# LD35843p (Dmel\CG8187) in Drosophila melanogaster

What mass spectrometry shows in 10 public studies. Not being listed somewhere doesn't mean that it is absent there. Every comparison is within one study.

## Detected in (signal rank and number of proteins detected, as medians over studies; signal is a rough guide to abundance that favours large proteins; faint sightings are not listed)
  head	no. 1300 of 5300 (3 studies, 1200 to 1400)
  prepupa	no. 1400 of 6900 (1 study)
  testis	no. 1700 of 5700 (1 study)
  flight muscle	no. 1200 of 2200 (1 study)
  larva	no. 2300 of 5100 (2 studies, 890 to 3600)

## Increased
  P. entomophila infection (16 h) vs uninfected — dissected guts of adult female Drosophila melanogaster — 1.6× (n=5)

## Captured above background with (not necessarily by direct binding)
  anti-BRP immunoprecipitation vs IgG control — immunoprecipitates from synaptosome preparations of adult Drosophila melanogaster heads — 6.9× (n=4)

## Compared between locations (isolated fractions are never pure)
  jump muscle vs flight muscle — Drosophila melanogaster — 3.5× lower (n=2)